Glutathione transport system permease protein GsiC (BP2395) in Bordetella pertussis

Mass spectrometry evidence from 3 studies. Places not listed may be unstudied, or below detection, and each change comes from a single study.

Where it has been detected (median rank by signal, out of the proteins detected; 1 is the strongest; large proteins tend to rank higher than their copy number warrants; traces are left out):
• cultured cells; no. 580 of 1900 (2 studies, 380 to 790)

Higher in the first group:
• hfq deletion vs wild type, both in iron-replete medium [Bordetella pertussis Tohama I cultured in Steiner-Scholte medium]: quantified only in hfq mutant iron-replete (n=4)
• iron-depleted vs iron-replete medium, wild type [Bordetella pertussis Tohama I cultured in Steiner-Scholte medium]: quantified only in WT iron-depleted (n=4)

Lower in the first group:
• iron-depleted vs iron-replete medium, hfq mutant [Bordetella pertussis Tohama I cultured in Steiner-Scholte medium]: 1.7-fold (n=4)
• 50 mM MgSO4 modulating conditions vs non-modulating conditions, in wild type [Bordetella pertussis Tohama I cells grown in Stainer-Scholte medium]: 2.1-fold (n=5)